rps5 Small ribosomal subunit protein uS7 in Danio rerio

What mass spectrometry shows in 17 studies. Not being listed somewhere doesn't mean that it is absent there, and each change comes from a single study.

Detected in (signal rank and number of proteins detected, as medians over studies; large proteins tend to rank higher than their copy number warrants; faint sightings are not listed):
embryo  no. 150 of 1500 (3 studies, 94 to 430)
larval trunk  no. 330 of 5700 (1 study)
endothelial cells  no. 190 of 2000 (1 study)
PAC2 cells  no. 390 of 6400 (1 study)
larva  no. 210 of 1300 (1 study)
liver  no. 420 of 3000 (2 studies, 370 to 460)
atrium  no. 580 of 5300 (1 study)
ventricle  no. 620 of 5000 (1 study)
eye  no. 380 of 1700 (2 studies, 310 to 450)
heart  no. 410 of 1200 (1 study)
gut  no. 270 of 480 (1 study)
testis  no. 410 of 1100 (1 study)
medulla oblongata  no. 380 of 580 (1 study)
telencephalon  no. 470 of 700 (1 study)
sperm  no. 1700 of 4700 (1 study)

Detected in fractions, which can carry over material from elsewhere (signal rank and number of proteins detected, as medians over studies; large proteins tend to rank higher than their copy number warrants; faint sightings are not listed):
lens, cortex  no. 160 of 1600 (1 study)
lens, nucleus  no. 240 of 1500 (1 study)